## Cd81 (Tetraspanin), Mesocricetus auratus

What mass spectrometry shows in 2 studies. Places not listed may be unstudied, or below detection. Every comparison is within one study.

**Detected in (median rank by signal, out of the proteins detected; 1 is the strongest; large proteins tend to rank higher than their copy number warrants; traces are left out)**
• inferior colliculus: #690 of 5000 (1 study)
• BHK-21 cells: #2800 of 7000 (1 study)

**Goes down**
• hamster BHK-21 fibroblast cells; 4 °C cold exposure vs 37 °C: 1.4x (n=4)